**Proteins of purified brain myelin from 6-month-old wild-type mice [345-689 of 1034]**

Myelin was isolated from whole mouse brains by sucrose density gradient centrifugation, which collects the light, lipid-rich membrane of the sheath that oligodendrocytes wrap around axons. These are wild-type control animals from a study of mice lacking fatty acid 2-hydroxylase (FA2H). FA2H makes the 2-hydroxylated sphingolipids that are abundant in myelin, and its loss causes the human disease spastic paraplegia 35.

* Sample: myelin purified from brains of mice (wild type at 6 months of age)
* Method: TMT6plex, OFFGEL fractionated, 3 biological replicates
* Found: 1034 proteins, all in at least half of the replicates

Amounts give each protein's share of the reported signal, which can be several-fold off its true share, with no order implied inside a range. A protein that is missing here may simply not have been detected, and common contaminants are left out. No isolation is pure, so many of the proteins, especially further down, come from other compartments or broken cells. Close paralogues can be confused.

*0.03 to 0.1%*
Lysophosphatidylserine lipase ABHD12 (Abhd12): known location: endoplasmic reticulum and mitochondrion; Long-chain-fatty-acid--CoA ligase 6 (Acsl6): known location: mitochondrion and peroxisome; Acylphosphatase-1 (Acyp1); Arf-GAP domain and FG repeat-containing protein 1 (Agfg1): known location: nucleus and cytoplasmic vesicle; 1-acyl-sn-glycerol-3-phosphate acyltransferase gamma (Agpat3): known location: endoplasmic reticulum and nucleus; 1-acyl-sn-glycerol-3-phosphate acyltransferase delta (Agpat4): known location: endoplasmic reticulum; S-adenosylhomocysteine hydrolase-like protein 1 (Ahcyl1/Ahcyl2): known location: endoplasmic reticulum and cytoplasm; CD166 antigen (Alcam): known location: cell membrane and cell projection; AP-2 complex subunit alpha-2 (Ap2a2): known location: cell membrane and membrane; Serine/threonine-protein kinase A-Raf (Araf); Rho GDP-dissociation inhibitor 1 (Arhgdia): known location: cytoplasm; Rho guanine nucleotide exchange factor 2 (Arhgef2): known location: cytoplasm and cytoskeleton; Rho guanine nucleotide exchange factor 9 (Arhgef9): known location: cytoplasm and postsynaptic density; ADP-ribosylation factor-like protein 8A (Arl8a): known location: late endosome membrane and lysosome; Actin-related protein 2/3 complex subunit 2 (Arpc2): known location: cytoplasm and cytoskeleton; Actin-related protein 2/3 complex subunit 4 (Arpc4): known location: cytoplasm and cytoskeleton; Atlastin-1 (Atl1): known location: endoplasmic reticulum and Golgi; Sodium/potassium-transporting ATPase subunit beta-2 (Atp1b2): known location: cell membrane; ATP synthase F(1) complex subunit delta, mitochondrial (Atp5f1d): known location: mitochondrion; ATP synthase F(0) complex subunit f, mitochondrial (Atp5mf): known location: mitochondrion; ATP synthase peripheral stalk subunit d, mitochondrial (Atp5pd): known location: mitochondrion; V-type proton ATPase 116 kDa subunit a 1 (Atp6v0a1): known location: cytoplasmic vesicle and clathrin-coated vesicle membrane; V-type proton ATPase subunit d 1 (Atp6v0d1): known location: membrane and lysosome; V-type proton ATPase subunit G 2 (Atp6v1g2): known location: melanosome and cytoplasmic vesicle; Phospholipid-transporting ATPase IA (Atp8a1): known location: cytoplasmic vesicle and secretory vesicle.
Protein bassoon (Bsn): known location: cytoplasm and presynaptic active zone; Calcyclin-binding protein (Cacybp): known location: nucleus and cytoplasm; Cell adhesion molecule 3 (Cadm3): known location: cell membrane and cell junction; Calcium/calmodulin-dependent protein kinase type II subunit gamma (Camk2g): known location: sarcoplasmic reticulum membrane; F-actin-capping protein subunit alpha-2 (Capza2); T-complex protein 1 subunit zeta (Cct6a): known location: cytoplasm; OX-2 membrane glycoprotein (Cd200): known location: cell membrane; Leukocyte surface antigen CD47 (Cd47): known location: cell membrane; Serine/threonine-protein kinase MRCK alpha (Cdc42bpa): known location: cytoplasm and cell projection; Cadherin-13 (Cdh13): known location: cell membrane and cytoplasm; Cadherin-2 (Cdh2): known location: cell membrane and sarcolemma; Cell cycle exit and neuronal differentiation protein 1 (Cend1): known location: membrane; Cofilin-2 (Cfl2): known location: nucleus and cytoplasm; Charged multivesicular body protein 6 (Chmp6): known location: endomembrane system and endosome membrane; CLIP-associating protein 2 (Clasp2): known location: cytoplasm and cytoskeleton; C-type lectin domain family 2 member L (Clec2l): known location: membrane; Calmin (Clmn): known location: membrane and cytoplasm; Clathrin light chain B (Cltb): known location: cytoplasmic vesicle membrane and membrane; Coronin-1C (Coro1c): known location: cell membrane and cell projection; Cytochrome c oxidase subunit 5A, mitochondrial (Cox5a): known location: mitochondrion; Cytochrome c oxidase subunit 6C (Cox6c): known location: mitochondrion; Complexin-1 (Cplx1/Cplx2): known location: cytoplasm and cytosol; Carnitine O-acetyltransferase (Crat): known location: endoplasmic reticulum and peroxisome; Cystatin-C (Cst3): known location: secreted; Catenin alpha-2 (Ctnna2): known location: cell membrane and cytoplasm.
Catenin alpha-3 (Ctnna3): known location: cytoplasm and cytoskeleton; Catenin beta-1 (Ctnnb1): known location: cytoplasm and nucleus; Cytochrome c1, heme protein, mitochondrial (Cyc1): known location: mitochondrion; CYFIP-related Rac1 interactor B (Cyrib/Cyria): known location: membrane and mitochondrion; Disheveled-associated activator of morphogenesis 1 (Daam1): known location: cytoplasm and cytoskeleton; Acyl-CoA-binding protein (Dbi): known location: endoplasmic reticulum and Golgi; Dynactin subunit 1 (Dctn1): known location: cytoplasm and cytoskeleton; Dynactin subunit 2 (Dctn2): known location: cytoplasm and cytoskeleton; Dihydrolipoyl dehydrogenase, mitochondrial (Dld): known location: mitochondrion and nucleus; Dihydrolipoyllysine-residue succinyltransferase component of 2-oxoglutarate dehydrogenase complex, mitochondrial (Dlst): known location: mitochondrion and nucleus; DnaJ homolog subfamily B member 2 (Dnajb2): known location: cytoplasm and nucleus; Dedicator of cytokinesis protein 1 (Dock1): known location: cytoplasm and membrane; Inactive dipeptidyl peptidase 10 (Dpp10): known location: cell membrane; Dual specificity protein phosphatase 15 (Dusp15): known location: cell membrane; Dynein light chain 1, cytoplasmic (Dynll1): known location: cytoplasm and cytoskeleton; Enoyl-CoA delta isomerase 1, mitochondrial (Eci1): known location: mitochondrion; EGF-like repeat and discoidin I-like domain-containing protein 3 (Edil3): known location: secreted; Ephrin-B3 (Efnb3): known location: membrane; Endonuclease domain-containing 1 protein (Endod1): known location: secreted; Band 4.1-like protein 1 (Epb41l1): known location: cytoplasm and cytoskeleton; Epsin-2 (Epn2): known location: cytoplasm; Erlin-2 (Erlin2/Erlin1): known location: endoplasmic reticulum; Extended synaptotagmin-1 (Esyt1): known location: endoplasmic reticulum and cell membrane; Electron transfer flavoprotein subunit beta (Etfb): known location: mitochondrion; Protein FAM177A1 (Fam177a1).
Fatty acid synthase (Fasn): known location: cytoplasm and melanosome; Four and a half LIM domains protein 1 (Fhl1): known location: cytoplasm and nucleus; Peptidyl-prolyl cis-trans isomerase FKBP2 (Fkbp2): known location: endoplasmic reticulum; Peptidyl-prolyl cis-trans isomerase FKBP3 (Fkbp3): known location: nucleus; Ketosamine-3-kinase (Fn3krp); Formin-binding protein 1 (Fnbp1): known location: cytoplasm and cytoskeleton; Fascin (Fscn1): known location: cytoplasm and cytosol; Ferritin heavy chain (Fth1): known location: cytoplasm and cytoplasmic vesicle; FXYD domain-containing ion transport regulator 7 (Fxyd7): known location: cell membrane; Growth arrest-specific protein 7 (Gas7): known location: cytoplasm; Glial fibrillary acidic protein (Gfap): known location: cytoplasm; Glutathione hydrolase 1 proenzyme (Ggt1): known location: cell membrane; Gap junction beta-1 protein (Gjb1): known location: cell membrane and cell junction; Gap junction gamma-3 protein (Gjc3): known location: cell membrane and cell junction; Glutamate dehydrogenase 1, mitochondrial (Glud1): known location: mitochondrion and endoplasmic reticulum; Guanine nucleotide-binding protein subunit alpha-12 (Gna12): known location: cell membrane and lateral cell membrane; Guanine nucleotide-binding protein G(I)/G(S)/G(O) subunit gamma-11 (Gng11/Gngt1): known location: cell membrane; Guanine nucleotide-binding protein G(I)/G(S)/G(O) subunit gamma-12 (Gng12): known location: cell membrane; Guanine nucleotide-binding protein G(I)/G(S)/G(O) subunit gamma-2 (Gng2): known location: cell membrane; Guanine nucleotide-binding protein G(I)/G(S)/G(O) subunit gamma-3 (Gng3): known location: cell membrane; Guanine nucleotide-binding protein G(I)/G(S)/G(O) subunit gamma-4 (Gng4): known location: cell membrane; Guanine nucleotide-binding protein G(I)/G(S)/G(O) subunit gamma-5 (Gng5): known location: cell membrane; Aspartate aminotransferase, cytoplasmic (Got1): known location: cytoplasm; Glycerol-3-phosphate dehydrogenase, mitochondrial (Gpd2): known location: mitochondrion; Neuronal membrane glycoprotein M6-a (Gpm6a): known location: cell membrane and cell projection.
Metabotropic glutamate receptor 3 (Grm3): known location: cell membrane; Glycogen synthase kinase-3 alpha (Gsk3a); Glycogen synthase kinase-3 beta (Gsk3b): known location: cytoplasm and nucleus; Histone H2B type 1-C/E/G (H2bc4/H2bc18/H2bc9/…): known location: nucleus and chromosome; Histone H4 (H4c1): known location: nucleus and chromosome; Hyaluronan and proteoglycan link protein 2 (Hapln2): known location: secreted and extracellular space; Hemoglobin subunit beta-2 (Hbb-b2); Hepatic and glial cell adhesion molecule (Hepacam): known location: cytoplasm and cell membrane; Huntingtin-interacting protein 1-related protein (Hip1r): known location: cytoplasm and perinuclear region; Very-long-chain 3-oxoacyl-CoA reductase (Hsd17b12): known location: endoplasmic reticulum; Heat shock protein HSP 90-beta (Hsp90ab1): known location: cytoplasm and melanosome; Endoplasmic reticulum chaperone BiP (Hspa5): known location: endoplasmic reticulum and melanosome; Serine protease HTRA1 (Htra1): known location: cell membrane and secreted; Isocitrate dehydrogenase [NAD] subunit gamma 1, mitochondrial (Idh3g): known location: mitochondrion; Interleukin-1 receptor accessory protein (Il1rap): known location: cell membrane and secreted; Integrin alpha-V (Itgav): known location: cell membrane and cell junction; Junction plakoglobin (Jup): known location: cell junction and adherens junction; Potassium voltage-gated channel subfamily A member 1 (Kcna1): known location: cell membrane and cell projection; Voltage-gated potassium channel KCNC3 (Kcnc3): known location: cell membrane and presynaptic cell membrane; Kinesin-1 heavy chain (Kif5b): known location: cytoplasm and cytoskeleton; Cytosol aminopeptidase (Lap3): known location: cytoplasm; Mitochondrial proton/calcium exchanger protein (Letm1): known location: mitochondrion; Protein lin-7 homolog A (Lin7a/Lin7b): known location: cell membrane and basolateral cell membrane; Protein lin-7 homolog C (Lin7c): known location: cell membrane and basolateral cell membrane; Lethal(2) giant larvae protein homolog 1 (Llgl1): known location: early endosome membrane and Golgi.
Leucine-rich repeat-containing protein 1 (Lrrc1/Scrib): known location: cytoplasm and membrane; ADP-ribose glycohydrolase MACROD1 (Macrod1): known location: nucleus; Microtubule-associated protein 1 light chain 3 alpha (Map1lc3a): known location: endomembrane system and cytoplasmic vesicle; Microtubule-associated protein 2 (Map2): known location: cytoplasm and cytoskeleton; Microtubule-associated protein 4 (Map4): known location: cytoplasm and cytoskeleton; Myristoylated alanine-rich C-kinase substrate (Marcks): known location: cell membrane and cytoplasm; Acyl-coenzyme A thioesterase MBLAC2 (Mblac2): known location: endoplasmic reticulum and cell membrane; Cell surface glycoprotein MUC18 (Mcam): known location: membrane; Mitochondrial pyruvate carrier 1 (Mpc1): known location: mitochondrion; 55 kDa erythrocyte membrane protein (Mpp1): known location: cell membrane and cell projection; Ras-related protein M-Ras (Mras): known location: cell membrane; Mitochondrial amidoxime reducing component 2 (Mtarc2): known location: mitochondrion and peroxisome; Major vault protein (Mvp): known location: cytoplasm and nucleus; Myosin-9 (Myh9): known location: cytoplasm and cytoskeleton; Myosin regulatory light chain 12B (Myl12b/Myl9); Unconventional myosin-Ie (Myo1e): known location: cytoplasm and cell junction; Neurocalcin-delta (Ncald/Hpca); Neuronal calcium sensor 1 (Ncs1): known location: Golgi and postsynaptic density; NADH dehydrogenase [ubiquinone] 1 alpha subcomplex subunit 10, mitochondrial (Ndufa10): known location: mitochondrion; NADH dehydrogenase [ubiquinone] 1 alpha subcomplex subunit 13 (Ndufa13): known location: mitochondrion and nucleus; NADH dehydrogenase [ubiquinone] 1 alpha subcomplex subunit 2 (Ndufa2): known location: mitochondrion; NADH dehydrogenase [ubiquinone] 1 alpha subcomplex subunit 6 (Ndufa6): known location: mitochondrion; NADH dehydrogenase [ubiquinone] 1 alpha subcomplex subunit 8 (Ndufa8): known location: mitochondrion; NADH dehydrogenase [ubiquinone] 1 beta subcomplex subunit 7 (Ndufb7): known location: mitochondrion; NADH dehydrogenase [ubiquinone] iron-sulfur protein 2, mitochondrial (Ndufs2): known location: mitochondrion.
NADH dehydrogenase [ubiquinone] iron-sulfur protein 3, mitochondrial (Ndufs3): known location: mitochondrion; Neuronal growth regulator 1 (Negr1): known location: cell membrane; Protein NipSnap homolog 2 (Nipsnap2): known location: mitochondrion and cytoplasm; Neuroplastin (Nptn): known location: cell membrane and postsynaptic density; 2-oxoglutarate dehydrogenase complex component E1 (Ogdh): known location: mitochondrion and nucleus; P2X purinoceptor 7 (P2rx7): known location: cell membrane; Protein kinase C and casein kinase substrate in neurons protein 1 (Pacsin1): known location: cytoplasm and cell projection; Protein kinase C and casein kinase substrate in neurons protein 2 (Pacsin2): known location: cytoplasm and cytoskeleton; PALM2-AKAP2 fusion protein (Pakap): known location: apical cell membrane; Parkinson disease protein 7 homolog (Park7): known location: cell membrane and cytoplasm; PHD finger protein 24 (Phf24); Pleckstrin homology-like domain family A member 3 (Phlda3): known location: cytoplasm and membrane; Phosphatidylinositol 4-kinase type 2-alpha (Pi4k2a): known location: Golgi and membrane raft; Phosphatidylinositol-binding clathrin assembly protein (Picalm): known location: cell membrane and membrane; Peptidyl-prolyl cis-trans isomerase NIMA-interacting 4 (Pin4): known location: nucleus and nucleolus; Phosphatidylinositol 4-phosphate 5-kinase type-1 gamma (Pip5k1c): known location: cell membrane and endomembrane system; Plakophilin-4 (Pkp4): known location: cell junction and desmosome; Inactive phospholipase C-like protein 1 (Plcl1): known location: cytoplasm; Phospholipase D1 (Pld1): known location: cytoplasm and perinuclear region; Inorganic pyrophosphatase (Ppa1): known location: cytoplasm; Peptidyl-prolyl cis-trans isomerase B (Ppib): known location: endoplasmic reticulum and melanosome; Serine/threonine-protein phosphatase PP1-gamma catalytic subunit (Ppp1cc): known location: cytoplasm and nucleus; Protein phosphatase 1 regulatory inhibitor subunit 16B (Ppp1r16b): known location: cell membrane and nucleus; Protein phosphatase 3 catalytic subunit alpha (Ppp3ca): known location: cytoplasm and cell membrane; cAMP-dependent protein kinase catalytic subunit alpha (Prkaca): known location: cytoplasm and cell membrane.
cAMP-dependent protein kinase catalytic subunit beta (Prkacb): known location: cytoplasm and cell membrane; cAMP-dependent protein kinase type I-alpha regulatory subunit (Prkar1a): known location: cell membrane; cAMP-dependent protein kinase type II-beta regulatory subunit (Prkar2b): known location: cytoplasm and cell membrane; Protein kinase C alpha type (Prkca): known location: cytoplasm and cell membrane; Protein kinase C beta type (Prkcb): known location: cytoplasm and nucleus; Protein kinase C delta type (Prkcd): known location: cytoplasm and perinuclear region; Protein kinase C gamma type (Prkcg): known location: cytoplasm and perinuclear region; Glucosidase 2 subunit beta (Prkcsh): known location: endoplasmic reticulum; Ribose-phosphate pyrophosphokinase 2 (Prps2/Prps1); Periaxin (Prx): known location: cell membrane and cell junction; Peroxiredoxin-like 2A (Prxl2a): known location: cytoplasm and secreted; Phosphoserine aminotransferase (Psat1); Protein tyrosine phosphatase type IVA 2 (Ptp4a2): known location: cell membrane and early endosome; Transcriptional activator protein Pur-alpha (Pura): known location: nucleus; Parvalbumin alpha (Pvalb); Uncharacterized protein C1orf198 homolog (Q8C3W1): known location: cytoplasm; Q9WVC2; Ras-related protein Rab-1B (Rab1b): known location: cytoplasm and membrane; Ras-related protein Rab-21 (Rab21): known location: endoplasmic reticulum and Golgi; Ras-related protein Rab-3A (Rab3a): known location: cytoplasm and cytosol; Ras-related protein Rab-5A (Rab5a): known location: cell membrane and early endosome membrane; Ras-related protein Rab-5B (Rab5b): known location: cell membrane and early endosome membrane; Ras-related protein Rab-8A (Rab8a): known location: cell membrane and Golgi; Small ribosomal subunit protein RACK1 (Rack1): known location: cell membrane and cytoplasm; GTP-binding nuclear protein Ran (Ran): known location: nucleus and cytoplasm.
Ras-related protein Rap-2a (Rap2a): known location: midbody and cell projection; Receptor expression-enhancing protein 5 (Reep5): known location: endoplasmic reticulum and sarcoplasmic reticulum membrane; GTP-binding protein Rheb (Rheb): known location: endomembrane system and lysosome; Rho-associated protein kinase 2 (Rock2): known location: cytoplasm and cell membrane; Reticulon-1 (Rtn1): known location: endoplasmic reticulum and Golgi; Protein S100-A13 (S100a13): known location: cytoplasm and secreted; Phosphatidylinositol-3-phosphatase SAC1 (Sacm1l): known location: endoplasmic reticulum and Golgi; Sorting and assembly machinery component 50 homolog (Samm50): known location: mitochondrion and cytoplasm; Succinate dehydrogenase [ubiquinone] flavoprotein subunit, mitochondrial (Sdha): known location: mitochondrion; Succinate dehydrogenase [ubiquinone] iron-sulfur subunit, mitochondrial (Sdhb): known location: mitochondrion; Septin-6 (Septin6): known location: cytoplasm and cytoskeleton; Septin-9 (Septin9): known location: cytoplasm and cytoskeleton; Serine incorporator 5 (Serinc5): known location: cell membrane; Leukocyte elastase inhibitor A (Serpinb1a): known location: secreted and cytoplasm; Tyrosine-protein phosphatase non-receptor type substrate 1 (Sirpa): known location: membrane; Solute carrier family 12 member 5 (Slc12a5): known location: cell membrane and cell projection; Monocarboxylate transporter 1 (Slc16a1): known location: cell membrane and basolateral cell membrane; Excitatory amino acid transporter 2 (Slc1a2): known location: cell membrane; Sodium-dependent phosphate transporter 2 (Slc20a2): known location: cell membrane and apical cell membrane; Sodium/potassium/calcium exchanger 2 (Slc24a2): known location: cell membrane; Mitochondrial glutamate carrier 1 (Slc25a22): known location: mitochondrion; Electrogenic sodium bicarbonate cotransporter 1 (Slc4a4): known location: basolateral cell membrane and cell membrane; Sodium- and chloride-dependent glycine transporter 1 (Slc6a9): known location: cell membrane; Sodium/hydrogen exchanger 1 (Slc9a1): known location: cell membrane and basolateral cell membrane; Superoxide dismutase [Cu-Zn] (Sod1): known location: cytoplasm and nucleus.
Superoxide dismutase [Mn], mitochondrial (Sod2): known location: mitochondrion; Cytospin-B (Specc1): known location: nucleus and membrane; Sprouty-related, EVH1 domain-containing protein 1 (Spred1): known location: cell membrane and membrane; Sarcospan (Sspn): known location: cell membrane and sarcolemma; Stromal interaction molecule 1 (Stim1): known location: cell membrane and endoplasmic reticulum; Syntaxin-1A (Stx1a): known location: cytoplasmic vesicle and secretory vesicle; Succinate--CoA ligase [ADP/GDP-forming] subunit alpha, mitochondrial (Suclg1): known location: mitochondrion; Small VCP/p97-interacting protein (Svip): known location: membrane and smooth endoplasmic reticulum membrane; Synapsin-2 (Syn2): known location: synapse; Synaptojanin-1 (Synj1): known location: cytoplasm and perinuclear region; Synaptophysin (Syp): known location: cytoplasmic vesicle and secretory vesicle; Synaptophysin-like protein 1 (Sypl1): known location: cytoplasmic vesicle membrane and melanosome; Transgelin-3 (Tagln3); TBC1 domain family member 10B (Tbc1d10b): known location: cytoplasm; TBC1 domain family member 24 (Tbc1d24): known location: cell membrane and cytoplasm; Calcineurin B homologous protein 3 (Tesc): known location: nucleus and cytoplasm; Mitochondrial import inner membrane translocase subunit Tim8 A (Timm8a1): known location: mitochondrion; Thymosin beta-4 (Tmsb4x/Tmsb10): known location: cytoplasm and cytoskeleton; Methyltransferase like 7A1 (Tmt1a); Tropomyosin alpha-1 chain (Tpm1): known location: cytoplasm and cytoskeleton; Tripartite motif-containing protein 2 (Trim2): known location: cytoplasm; Tripartite motif-containing protein 3 (Trim3): known location: cytoplasm and early endosome; Tumor susceptibility gene 101 protein (Tsg101): known location: cytoplasm and early endosome membrane; Tetraspanin-15 (Tspan15): known location: cell membrane and late endosome membrane; Thiosulfate sulfurtransferase (Tst): known location: mitochondrion.
Ubiquitin-like modifier-activating enzyme 1 (Uba1): known location: cytoplasm and mitochondrion; Ubiquitin-conjugating enzyme E2 N (Ube2n): known location: nucleus and cytoplasm; Ubiquitin carboxyl-terminal hydrolase isozyme L1 (Uchl1): known location: cytoplasm and endoplasmic reticulum; Cytochrome b-c1 complex subunit 7 (Uqcrb): known location: mitochondrion; Cytochrome b-c1 complex subunit 1, mitochondrial (Uqcrc1): known location: mitochondrion; Cytochrome b-c1 complex subunit Rieske, mitochondrial (Uqcrfs1): known location: mitochondrion; WD repeat-containing protein 1 (Wdr1): known location: cytoplasm and cytoskeleton; 14-3-3 protein eta (Ywhah): known location: cytoplasm; 14-3-3 protein theta (Ywhaq): known location: cytoplasm.

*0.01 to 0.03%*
Alpha/beta hydrolase domain-containing protein 17B (Abhd17b): known location: cell membrane and recycling endosome membrane; Apolipoprotein E (Apoe): known location: secreted and extracellular space; ATP synthase F(0) complex subunit j, mitochondrial (Atp5mj): known location: mitochondrion; ATP synthase peripheral stalk subunit F6, mitochondrial (Atp5pf): known location: mitochondrion; Basigin (Bsg): known location: cell membrane and photoreceptor inner segment; Voltage-dependent calcium channel subunit alpha-2/delta-2 (Cacna2d2): known location: membrane; Calcium/calmodulin-dependent protein kinase type II subunit delta (Camk2d): known location: cell membrane and sarcolemma; T-complex protein 1 subunit eta (Cct7): known location: cytoplasm; Charged multivesicular body protein 1a (Chmp1a): known location: cytoplasm and endosome membrane; Charged multivesicular body protein 4b (Chmp4b): known location: cytoplasm and cytosol; Ciliary neurotrophic factor receptor subunit alpha (Cntfr): known location: cell membrane; Cysteine-rich protein 2 (Crip2); NADH-cytochrome b5 reductase 3 (Cyb5r3): known location: endoplasmic reticulum and mitochondrion; DnaJ homolog subfamily B member 12 (Dnajb12): known location: endoplasmic reticulum and nucleus; Dynamin-2 (Dnm2): known location: cytoplasm and cytoskeleton.
Dedicator of cytokinesis protein 5 (Dock5): known location: cytoplasm and cell membrane; Exocyst complex component 3 (Exoc3): known location: cytoplasm and perinuclear region; Protein FAM234A (Fam234a): known location: membrane; Peptidyl-prolyl cis-trans isomerase FKBP1A (Fkbp1a): known location: cytoplasm and cytosol; Neutral alpha-glucosidase AB (Ganab): known location: endoplasmic reticulum and Golgi; Ganglioside-induced differentiation-associated protein 1 (Gdap1): known location: mitochondrion and cytoplasm; Guanine nucleotide-binding protein G(I)/G(S)/G(O) subunit gamma-13 (Gng13): known location: cell membrane; Guanine nucleotide-binding protein G(I)/G(S)/G(O) subunit gamma-7 (Gng7): known location: cell membrane; Glycerol-3-phosphate dehydrogenase [NAD(+)], cytoplasmic (Gpd1): known location: cytoplasm; Histone H1.4 (H1-4/H1-3/H1-2): known location: nucleus and chromosome; Histone H2A type 2-C (H2ac20/Hist2h2aa1/H2ac12/…): known location: nucleus and chromosome; Histone H3.3 (H3-3a/H3c2/H3c1/…): known location: nucleus and chromosome; Very-long-chain (3R)-3-hydroxyacyl-CoA dehydratase 3 (Hacd3): known location: endoplasmic reticulum; Trifunctional enzyme subunit alpha, mitochondrial (Hadha): known location: mitochondrion; Potassium/sodium hyperpolarization-activated cyclic nucleotide-gated channel 4 (Hcn4): known location: cell membrane.
Huntingtin-interacting protein 1 (Hip1): known location: cytoplasm and nucleus; Non-histone chromosomal protein HMG-17 (Hmgn2): known location: nucleus and cytoplasm; Endoplasmin (Hsp90b1): known location: endoplasmic reticulum and sarcoplasmic reticulum lumen; Integral membrane protein 2B (Itm2b): known location: Golgi and cell membrane; Voltage-gated potassium channel subunit beta-3 (Kcnab3): known location: cytoplasm; ATP-sensitive inward rectifier potassium channel 10 (Kcnj10): known location: membrane and basolateral cell membrane; Lysosome-associated membrane glycoprotein 1 (Lamp1): known location: lysosome and endosome membrane; LanC-like protein 2 (Lancl2): known location: nucleus and cytoplasm; Leucine-rich repeat LGI family member 2 (Lgi2): known location: secreted; Mitogen-activated protein kinase 3 (Mapk3): known location: cytoplasm and nucleus; Protein NDRG2 (Ndrg2): known location: cytoplasm and perinuclear region; NADH dehydrogenase [ubiquinone] 1 alpha subcomplex subunit 12 (Ndufa12): known location: mitochondrion; NADH dehydrogenase [ubiquinone] 1 alpha subcomplex subunit 5 (Ndufa5): known location: mitochondrion; NADH dehydrogenase [ubiquinone] 1 alpha subcomplex subunit 7 (Ndufa7): known location: mitochondrion; NADH dehydrogenase [ubiquinone] 1 alpha subcomplex subunit 9, mitochondrial (Ndufa9): known location: mitochondrion.
NADH dehydrogenase [ubiquinone] 1 beta subcomplex subunit 10 (Ndufb10): known location: mitochondrion; NADH dehydrogenase [ubiquinone] 1 beta subcomplex subunit 9 (Ndufb9): known location: mitochondrion; Merlin (Nf2): known location: cell membrane and cell projection; 5'-nucleotidase (Nt5e): known location: cell membrane; Neurotrimin (Ntm): known location: cell membrane; Protein kinase C and casein kinase II substrate protein 3 (Pacsin3): known location: cytoplasm and cell membrane; Protein PALS2 (Pals2): known location: membrane; Inactive phospholipase C-like protein 2 (Plcl2): known location: cytoplasm; NADPH--cytochrome P450 reductase (Por): known location: endoplasmic reticulum; Serine/threonine-protein phosphatase 2A catalytic subunit alpha isoform (Ppp2ca/Ppp2cb): known location: cytoplasm and nucleus; Receptor-type tyrosine-protein phosphatase alpha (Ptpra): known location: cell membrane and cell junction; Glycogen phosphorylase, brain form (Pygb/Pygm/Pygl); Ras-related protein Rab-22A (Rab22a): known location: endosome membrane and cell membrane; Ras-related protein Rab-33B (Rab33b): known location: Golgi and preautophagosomal structure membrane; Ras-related protein Rab-39B (Rab39b): known location: cell membrane and cytoplasmic vesicle membrane.
Ras-related protein Rab-3C (Rab3c): known location: cell membrane; Ras-related protein Rab-6A (Rab6a): known location: Golgi and cytoplasmic vesicle; Ras-related C3 botulinum toxin substrate 3 (Rac3): known location: cytoplasm and endomembrane system; Ras-related protein Rap-1b (Rap1b): known location: cell membrane and cytoplasm; 2-iminobutanoate/2-iminopropanoate deaminase (Rida): known location: cytoplasm and nucleus; Vesicle-trafficking protein SEC22b (Sec22b): known location: endoplasmic reticulum and Golgi; Neuronal-specific septin-3 (Septin3): known location: cytoplasm and cytoskeleton; Vesicle transport protein SFT2B (Sft2d2): known location: membrane; Endophilin-A1 (Sh3gl2/Sh3gl1): known location: cytoplasm and membrane; Sonic hedgehog protein (Shh): known location: endoplasmic reticulum and Golgi; Sodium- and chloride-dependent GABA transporter 1 (Slc6a1): known location: cell membrane and presynapse; Stromal membrane-associated protein 1 (Smap1): known location: cell membrane; Sperm-associated antigen 1 (Spag1): known location: cytoplasm and dynein axonemal particle; Striated muscle-specific serine/threonine-protein kinase (Speg): known location: nucleus; STE20/SPS1-related proline-alanine-rich protein kinase (Stk39): known location: cytoplasm and nucleus.
Transaldolase (Taldo1): known location: nucleus and cytoplasm; Serine/threonine-protein kinase TAO1 (Taok1): known location: cytoplasm; Serine/threonine-protein kinase TAO2 (Taok2): known location: cytoplasmic vesicle membrane and cytoplasm; Serotransferrin (Tf): known location: secreted; Tight junction protein 1 (Tjp1): known location: cell membrane and cell junction; Tropomodulin-2 (Tmod2): known location: cytoplasm and cytoskeleton; TOM1-like protein 2 (Tom1l2); Cytochrome b-c1 complex subunit 6, mitochondrial (Uqcrh): known location: mitochondrion; Cytochrome b-c1 complex subunit 8 (Uqcrq): known location: mitochondrion; Vesicle-associated membrane protein 3 (Vamp3): known location: early endosome membrane and recycling endosome membrane; Actin nucleation-promoting factor WASL (Wasl): known location: cytoplasm and cytoskeleton.